**Gallus gallus FADS1 (Cytochrome b5 heme-binding domain-containing protein)**

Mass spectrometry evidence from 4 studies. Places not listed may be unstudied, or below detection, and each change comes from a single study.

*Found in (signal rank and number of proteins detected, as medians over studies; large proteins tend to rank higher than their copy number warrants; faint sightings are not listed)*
- liver — #2400 of 5300 (1 study)
- brain — #3900 of 6300 (1 study)

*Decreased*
- day 6 vs day 1 of chondrogenic culture [chondrogenic micromass cultures from chicken embryonic limb bud chondroprogenitor cells]: 1.7× (n=3)

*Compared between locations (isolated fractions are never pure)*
- migrasomes (collagen) vs cell body [Gallus gallus embryo cells]: 2.1× higher (n=3)